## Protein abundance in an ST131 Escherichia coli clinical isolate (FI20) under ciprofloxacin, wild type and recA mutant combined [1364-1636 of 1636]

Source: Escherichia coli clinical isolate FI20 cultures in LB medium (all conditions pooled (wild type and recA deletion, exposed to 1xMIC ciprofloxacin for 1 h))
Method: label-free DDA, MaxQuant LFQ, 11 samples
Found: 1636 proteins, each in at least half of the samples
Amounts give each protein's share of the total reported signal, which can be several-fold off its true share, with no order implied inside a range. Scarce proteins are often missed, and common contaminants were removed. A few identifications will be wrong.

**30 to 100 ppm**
gene,protein_id,protein
adeD,ECFI20_03519,Adenine deaminase
ahr,ECFI20_04136,NADPH-dependent aldehyde reductase Ahr
anmK,ECFI20_01542,Anhydro-N-acetylmuramic acid kinase
argR,ECFI20_03090,Transcriptional regulator ArgR
asnC,ECFI20_03597,Transcriptional regulator AsnC
bcsZ,ECFI20_03378,Cellulase
betB,ECFI20_00285,Betaine-aldehyde dehydrogenase
coaE,ECFI20_00110,Dephospho-CoA kinase
copA,ECFI20_00465,Copper-exporting P-type ATPase CopA
csdA,ECFI20_02681,Cysteine desulfurase CsdA
cydC,ECFI20_00869,Cysteine/glutathione ABC transporter ATP-binding protein/permease CydC
cysH,ECFI20_02631,Phosphoadenosine phosphosulfate reductase
dppA,ECFI20_03395,Dipeptide ABC transporter substrate-binding protein DppA
dsbC,ECFI20_02753,Bifunctional protein-disulfide isomerase/oxidoreductase DsbC
ebgR,ECFI20_02934,Transcriptional regulator EbgR
ECFI20_03197,ECFI20_03197,endochitinase
ECFI20_03381,ECFI20_03381,predicted cellulose biosynthesis protein
ECFI20_03475,ECFI20_03475,lipopolysaccharide core biosynthesis
ECFI20_03480,ECFI20_03480,"UDP-D-galactose:(glucosyl)lipopolysaccharide-1,6-D-galactosyltransferase"
entC,ECFI20_00573,Isochorismate synthase EntC
FAZ83_00725,ECFI20_02250,DedA family protein
FAZ83_00755,ECFI20_02243,UbiX family flavin prenyltransferase
FAZ83_01775,ECFI20_02011,GntR family transcriptional regulator
FAZ83_02055,ECFI20_01758,Tellurite resistance TerB family protein
FAZ83_02115,ECFI20_01744,MCE family protein
FAZ83_02415,ECFI20_01685,DUF1315 family protein
FAZ83_02675,ECFI20_01635,Fructosamine kinase family protein
FAZ83_02690,ECFI20_01632,DUF481 domain-containing protein
FAZ83_03905,ECFI20_02873,AraC family transcriptional regulator
FAZ83_03950,ECFI20_02885,ABC transporter substrate-binding protein
FAZ83_04605,ECFI20_03009,U32 family peptidase
FAZ83_05020,ECFI20_03099,AsmA2 domain-containing protein
FAZ83_05395,ECFI20_02688,AMIN domain-containing protein
FAZ83_05875,ECFI20_02754,Tyrosine recombinase XerD
FAZ83_06185,ECFI20_02817,DUF2884 family protein
FAZ83_06830,ECFI20_00127,UPF0231 family protein
FAZ83_07280,ECFI20_00036,Carbamoyl-phosphate synthase small subunit
FAZ83_07600,ECFI20_02394,Beta-barrel assembly-enhancing protease
FAZ83_07995,ECFI20_02423,Alpha2-macroglobulin
FAZ83_08215,ECFI20_02469,Holo-ACP synthase
FAZ83_09720,ECFI20_04005,CadC family transcriptional regulator
FAZ83_10270,ECFI20_00562,Enterochelin esterase
FAZ83_14825,ECFI20_01029,Rhodanese-related sulfurtransferase
FAZ83_15210,ECFI20_00833,YbjN domain-containing protein
FAZ83_16120,ECFI20_04128,GNAT family N-acetyltransferase
FAZ83_18125,ECFI20_01873,DNA cytosine methyltransferase
FAZ83_18675,ECFI20_03774,DUF1454 family protein
FAZ83_19305,ECFI20_03485,3-deoxy-D-manno-octulosonic acid transferase
FAZ83_22180,ECFI20_02525,RnfH family protein
FAZ83_22535,ECFI20_00786,Glutamine ABC transporter permease
FAZ83_24085,ECFI20_01186,Nitrate reductase subunit alpha
fepB,ECFI20_00571,Fe2+-enterobactin ABC transporter substrate-binding protein
fsa,ECFI20_00802,Fructose-6-phosphate aldolase
ftsK,ECFI20_00874,DNA translocase FtsK
ftsQ,ECFI20_00097,Cell division protein FtsQ
fucI,ECFI20_02671,L-fucose isomerase
garL,ECFI20_02982,2-dehydro-3-deoxyglucarate aldolase
gudD,ECFI20_02655,Glucarate dehydratase
hemD,ECFI20_03660,Uroporphyrinogen-III synthase
holD,ECFI20_04197,DNA polymerase III subunit psi
iscR,ECFI20_02435,Fe-S cluster assembly transcriptional regulator IscR
ispD,ECFI20_02622,2-C-methyl-D-erythritol 4-phosphate cytidylyltransferase
lpxL,ECFI20_01028,LpxL/LpxP family Kdo(2)-lipid IV(A) lauroyl/palmitoleoyl acyltransferase
lpxT,ECFI20_02097,Kdo(2)-lipid A phosphotransferase
lrhA,ECFI20_02220,Transcriptional regulator LrhA
mscK,ECFI20_00444,Mechanosensitive channel MscK
mutY,ECFI20_02820,A/G-specific adenine glycosylase
nhaB,ECFI20_01146,Na(+)/H(+) antiporter NhaB
nhaR,ECFI20_00024,Transcriptional activator NhaR
phoB,ECFI20_00372,Phosphate response regulator transcription factor PhoB
purK,ECFI20_00505,5-(Carboxyamino)imidazole ribonucleotide synthase
purM,ECFI20_02399,Phosphoribosylformylglycinamidine cyclo-ligase
qorB,ECFI20_04088,NAD(P)H:quinone oxidoreductase
radA,ECFI20_04220,DNA repair protein RadA
rbsR,ECFI20_03607,Ribose operon transcriptional repressor RbsR
recX,ECFI20_02573,Recombination regulator RecX
rffM,ECFI20_03648,Lipopolysaccharide N-acetylmannosaminouronosyltransferase
rpoS,ECFI20_02616,RNA polymerase sigma factor RpoS
sapD,ECFI20_01254,Peptide ABC transporter ATP-binding protein SapD
sbmC,ECFI20_01920,DNA gyrase inhibitor SbmC
sdiA,ECFI20_01832,Transcriptional regulator SdiA
tcyJ,ECFI20_01836,Cystine ABC transporter substrate-binding protein
thiB,ECFI20_00071,Thiamine ABC transporter substrate binding subunit
tilS,ECFI20_00197,tRNA lysidine(34) synthetase TilS
trmH,ECFI20_03503,tRNA (Guanosine(18)-2-O)-methyltransferase TrmH
trpB,ECFI20_01218,Tryptophan synthase subunit beta
tusE,ECFI20_00947,Sulfurtransferase TusE
yceG,ECFI20_01076,Endolytic murein transglycosylase
yeaY,ECFI20_01713,Slp family lipoprotein YeaY
yehT,ECFI20_02038,Two-component system response regulator BtsR

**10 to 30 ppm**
gene_name,accession,protein
aceA,ECFI20_03877,Isocitrate lyase
adhP,ECFI20_01401,Alcohol dehydrogenase AdhP
allE,ECFI20_00495,(S)-ureidoglycine aminohydrolase
amiB,ECFI20_04042,N-acetylmuramoyl-L-alanine amidase AmiB
ampE,ECFI20_00118,Beta-lactamase regulator AmpE
argB,ECFI20_03814,Acetylglutamate kinase
argC,ECFI20_03813,N-acetyl-gamma-glutamyl-phosphate reductase
aroL,ECFI20_00359,Shikimate kinase AroL
barA,ECFI20_02654,Two-component sensor histidine kinase BarA
bcsC,ECFI20_03375,Cellulose biosynthesis protein BcsC
bcsE,ECFI20_03383,Cellulose biosynthesis protein BcsE
bcsG,ECFI20_03385,Cellulose biosynthesis protein BcsG
btuB,ECFI20_03823,TonB-dependent vitamin B12 receptor BtuB
carB,ECFI20_00037,Carbamoyl-phosphate synthase large subunit
cca,ECFI20_02916,"Fused tRNA nucleotidyltransferase/2,3-cyclic phosphodiesterase/2 nucleotidase/phosphatase Cca"
chbA,ECFI20_01644,"PTS N,N-diacetylchitobiose transporter subunit IIA"
cho,ECFI20_01649,Excinuclease Cho
cmoM,ECFI20_00905,tRNA uridine 5-oxyacetic acid(34) methyltransferase CmoM
cof,ECFI20_00422,HMP-PP phosphatase
cpoB,ECFI20_00713,Cell division protein CpoB
cpxA,ECFI20_03764,Envelope stress sensor histidine kinase CpxA
cyaA,ECFI20_03662,Class I adenylate cyclase
dauA,ECFI20_01164,C4-dicarboxylic acid transporter DauA
dbpA,ECFI20_01299,ATP-dependent RNA helicase DbpA
dcuR,ECFI20_03996,Two-component system response regulator DcuR
dgcP,ECFI20_01703,Diguanylate cyclase DgcP
dmsB,ECFI20_00882,Dimethylsulfoxide reductase subunit B
dmsD,ECFI20_01489,Tat proofreading chaperone DmsD
dnaE,ECFI20_00193,DNA polymerase III subunit alpha
dnaG,ECFI20_02925,DNA primase
dusB,ECFI20_03112,tRNA dihydrouridine synthase DusB
dusC,ECFI20_02056,tRNA dihydrouridine(16) synthase DusC
ECFI20_00464,ECFI20_00464,predicted DNA-binding transcriptional regulator
ECFI20_01313,ECFI20_01313,Rac prophage
ECFI20_01484,ECFI20_01484,Periplasmic nitrate reductase
ECFI20_02762,ECFI20_02762,hypothetical protein
ECFI20_03481,ECFI20_03481,lipopolysaccharide core biosynthesis protein
ECFI20_03667,ECFI20_03667,Tyrosine recombinase XerC
edd,ECFI20_01763,Phosphogluconate dehydratase
entE,ECFI20_00574,"(2,3-dihydroxybenzoyl)adenylate synthase"
exoX,ECFI20_01756,Exodeoxyribonuclease X
FAZ83_00680,ECFI20_02259,Elongation factor P hydroxylase
FAZ83_01400,ECFI20_02100,ABC transporter substrate-binding protein
FAZ83_01425,ECFI20_02095,Mannitol dehydrogenase family protein
FAZ83_01940,ECFI20_01782,DUF72 domain-containing protein
FAZ83_02020,ECFI20_01766,MurR/RpiR family transcriptional regulator
FAZ83_02075,ECFI20_01754,DNA polymerase III subunit theta
FAZ83_02580,ECFI20_01651,ATP-independent periplasmic protein-refolding chaperone
FAZ83_03145,ECFI20_01535,Endonuclease III
FAZ83_03470,ECFI20_01468,Helix-turn-helix domain-containing protein
FAZ83_03930,ECFI20_02881,YgiQ family radical SAM protein
FAZ83_04205,ECFI20_02930,PadR family transcriptional regulator
FAZ83_04265,ECFI20_02946,M48 family metallopeptidase
FAZ83_04325,ECFI20_02958,DUF1090 domain-containing protein
FAZ83_04380,ECFI20_02969,Serine dehydratase subunit alpha family protein
FAZ83_04610,ECFI20_03010,U32 family peptidase
FAZ83_04615,ECFI20_03011,LLM class flavin-dependent oxidoreductase
FAZ83_05255,ECFI20_02665,HAAAP family serine/threonine permease
FAZ83_05540,ECFI20_02718,Acetyl-CoA C-acetyltransferase
FAZ83_05725,ECFI20_02723,LysM peptidoglycan-binding domain-containing protein
FAZ83_06220,ECFI20_02824,Ornithine decarboxylase
FAZ83_07445,ECFI20_04234,tRNA/rRNA methyltransferase
FAZ83_07505,ECFI20_02386,Neutral zinc metallopeptidase
FAZ83_08200,ECFI20_02466,MurR/RpiR family transcriptional regulator
FAZ83_08320,ECFI20_02490,DTW domain-containing protein
FAZ83_08395,ECFI20_00235,"Murein L,D-transpeptidase"
FAZ83_08705,ECFI20_00281,Iron-sulfur cluster-binding protein
FAZ83_08740,ECFI20_00288,EAL domain-containing protein
FAZ83_09080,ECFI20_00358,YaiI/YqxD family protein
FAZ83_09095,ECFI20_00361,AroM family protein
FAZ83_09460,ECFI20_03946,Formate dehydrogenase subunit alpha
FAZ83_10790,ECFI20_03298,sn-glycerol-3-phosphate import ATP-binding protein UgpC
FAZ83_10830,ECFI20_03291,N-acetyltransferase
FAZ83_11230,ECFI20_03221,Aspartate aminotransferase family protein
FAZ83_11565,ECFI20_03363,Cytochrome c peroxidase
FAZ83_11770,ECFI20_03405,Molybdopterin guanine dinucleotide-containing S/N-oxide reductase
FAZ83_12355,ECFI20_00903,Uncharacterized protein
FAZ83_12775,ECFI20_04150,Type 1 fimbrial protein
FAZ83_13075,ECFI20_04204,Metal-dependent hydrolase
FAZ83_13330,ECFI20_03541,DUF3748 domain-containing protein
FAZ83_13375,ECFI20_03549,DUF937 domain-containing protein
FAZ83_13625,ECFI20_03601,Low affinity potassium transporter Kup
FAZ83_13795,ECFI20_01427,Glutaminase 2
FAZ83_14050,ECFI20_01407,Glycoside hydrolase family 10 protein
FAZ83_14420,ECFI20_03674,Thioesterase family protein
FAZ83_14830,ECFI20_01030,YceI family protein
FAZ83_15080,ECFI20_00858,ATP-dependent endonuclease
FAZ83_15125,ECFI20_00849,N-acetylmuramoyl-L-alanine amidase
FAZ83_16610,ECFI20_01971,TerC family protein
FAZ83_16875,ECFI20_00437,Maltose O-acetyltransferase
FAZ83_17960,ECFI20_01344,YdcF family protein
FAZ83_18325,ECFI20_01839,Flagellin
FAZ83_18415,ECFI20_01822,DUF2492 family protein
FAZ83_18665,ECFI20_03772,CDP-diacylglycerol diphosphatase
FAZ83_18855,ECFI20_01156,"Alpha,alpha-trehalase"
FAZ83_18930,ECFI20_01150,D-amino acid dehydrogenase
FAZ83_19280,ECFI20_03478,"Lipopolysaccharide 1,2-glucosyltransferase"
FAZ83_20250,ECFI20_01276,LacI family transcriptional regulator
FAZ83_20255,ECFI20_01277,YcjX family protein
FAZ83_20865,ECFI20_01193,YchJ family protein
FAZ83_21445,ECFI20_04040,Bifunctional ADP-dependent NAD(P)H-hydrate dehydratase/NAD(P)H-hydrate epimerase
FAZ83_21960,ECFI20_03738,GNAT family N-acetyltransferase
FAZ83_21975,ECFI20_00221,LysR family transcriptional regulator
FAZ83_22510,ECFI20_00781,Catecholate siderophore receptor Fiu
FAZ83_23535,ECFI20_03467,Divergent polysaccharide deacetylase family protein
FAZ83_25550,ECFI20_02315,Putative DNA-binding transcriptional regulator
fimH,ECFI20_04155,Type 1 fimbriae D-mannose specific adhesin FimH
folB,ECFI20_02917,"Bifunctional dihydroneopterin aldolase/7,8-dihydroneopterin epimerase"
folM,ECFI20_01505,Dihydromonapterin reductase
fucR,ECFI20_02674,L-fucose operon activator
garD,ECFI20_02984,Galactarate dehydratase
glnD,ECFI20_00174,Bifunctional uridylyltransferase/uridylyl-removing protein GlnD
glnE,ECFI20_02913,Bifunctional [glutamate--ammonia ligase]-adenylyl-L-tyrosine phosphorylase/[glutamate--ammonia-ligase]adenylyltransferase
gluQRS,ECFI20_00150,tRNA glutamyl-Q(34) synthetase GluQRS
hdhA,ECFI20_01520,7-alpha-hydroxysteroid dehydrogenase
hisP,ECFI20_02238,Histidine ABC transporter ATP-binding protein HisP
holA,ECFI20_00623,DNA polymerase III subunit delta
holB,ECFI20_01078,DNA polymerase III subunit delta
hrpB,ECFI20_00154,ATP-dependent helicase HrpB
iaaA,ECFI20_00806,Beta-aspartyl-peptidase
intS,ECFI20_02277,Prophage integrase IntS
ispE,ECFI20_01166,4-(Cytidine 5-diphospho)-2-C-methyl-D-erythritol kinase
lapB,ECFI20_01243,Lipopolysaccharide assembly protein LapB
ldtC,ECFI20_01092,"L,D-transpeptidase LdtC"
leuD,ECFI20_00076,3-isopropylmalate dehydratase small subunit
lldR,ECFI20_03456,Transcriptional regulator LldR
lolC,ECFI20_01095,Lipoprotein-releasing ABC transporter permease subunit LolC
malY,ECFI20_01523,Bifunctional maltose regulon transcriptional repressor/cystathionine beta-lyase MalY
menF,ECFI20_02197,Isochorismate synthase MenF
menI,ECFI20_01591,"1,4-dihydroxy-2-naphthoyl-CoA hydrolase"
metB,ECFI20_03795,Cystathionine gamma-synthase
mltC,ECFI20_02822,Membrane-bound lytic murein transglycosylase MltC
mnmC,ECFI20_02257,Bifunctional tRNA (5-methylaminomethyl-2-thiouridine)(34)-methyltransferase MnmD/FAD-dependent 5-carboxymethylaminomethyl-2-thiouridine(34) oxidoreductase MnmC
mrdA,ECFI20_00618,Peptidoglycan DD-transpeptidase MrdA
mrdB,ECFI20_00617,Peptidoglycan glycosyltransferase MrdB
mscM,ECFI20_04032,Miniconductance mechanosensitive channel MscM
murR,ECFI20_03961,HTH-type transcriptional regulator MurR
mutL,ECFI20_04043,DNA mismatch repair endonuclease MutL
nanA,ECFI20_03078,N-acetylneuraminate lyase
napG,ECFI20_02127,Ferredoxin-type protein NapG
nrdE,ECFI20_02548,Class 1b ribonucleoside-diphosphate reductase subunit alpha
nrfA,ECFI20_03934,Ammonia-forming nitrite reductase cytochrome c552 subunit
ompC,ECFI20_02137,Porin OmpC
ompF,ECFI20_00914,Porin OmpF
oppF,ECFI20_01207,Murein tripeptide/oligopeptide ABC transporter ATP binding protein OppF
osmC,ECFI20_01405,Peroxiredoxin OsmC
osmF,ECFI20_02047,Glycine betaine ABC transporter substrate-binding protein OsmF
pat,ECFI20_02491,Protein lysine acetyltransferase
pldB,ECFI20_03680,Lysophospholipase L2
proX,ECFI20_02553,Glycine betaine/L-proline ABC transporter substrate-binding protein ProX
pspF,ECFI20_01259,Phage shock protein operon transcriptional activator
purF,ECFI20_02244,Amidophosphoribosyltransferase
recD,ECFI20_02690,Exodeoxyribonuclease V subunit alpha
recQ,ECFI20_03677,ATP-dependent DNA helicase RecQ
rffT,ECFI20_03646,TDP-N-acetylfucosamine:lipid II N-acetylfucosaminyltransferase
rluA,ECFI20_00061,Bifunctional tRNA pseudouridine(32) synthase/23S rRNA pseudouridine(746) synthase RluA
rsxC,ECFI20_01530,Ion-translocating oxidoreductase complex subunit C
sfsA,ECFI20_00152,DNA/RNA nuclease SfsA
smrA,ECFI20_01294,DNA endonuclease SmrA
smrB,ECFI20_02264,Endonuclease SmrB
sufD,ECFI20_01585,Fe-S cluster assembly protein SufD
sufS,ECFI20_01584,Cysteine desulfurase SufS
thrA,ECFI20_00002,Bifunctional aspartate kinase/homoserine dehydrogenase I
tonB,ECFI20_01212,TonB system transport protein TonB
topB,ECFI20_01671,DNA topoisomerase 3
tsaA,ECFI20_00206,tRNA (N6-threonylcarbamoyladenosine(37)-N6)-methyltransferase TrmO
tyrA,ECFI20_02508,Bifunctional chorismate mutase/prephenate dehydrogenase
uvrC,ECFI20_01829,Excinuclease ABC subunit UvrC
waaO,ECFI20_03479,Lipopolysaccharide 3-alpha-galactosyltransferase
xseA,ECFI20_02412,Exodeoxyribonuclease VII large subunit
yaiW,ECFI20_00349,Surface-exposed outer membrane lipoprotein YaiW
ybbO,ECFI20_00475,NADP(+)-dependent aldehyde reductase
ydiV,ECFI20_01618,Anti-FlhDC factor
znuC,ECFI20_01772,Zinc ABC transporter ATP-binding protein ZnuC
zraR,ECFI20_03864,Sigma-54-dependent response regulator transcription factor ZraR

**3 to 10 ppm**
symbol,protein_id,description
betA,ECFI20_00284,Choline dehydrogenase
FAZ83_02870,ECFI20_01593,FAD-binding oxidoreductase
hypD,ECFI20_02602,Hydrogenase formation protein HypD
modF,ECFI20_00731,Molybdate ABC transporter ATP-binding protein ModF
rcsC,ECFI20_02144,Two-component system sensor histidine kinase RcsC
recB,ECFI20_02691,Exodeoxyribonuclease V subunit beta
rpoH,ECFI20_03309,RNA polymerase sigma factor RpoH
tauD,ECFI20_00338,Taurine dioxygenase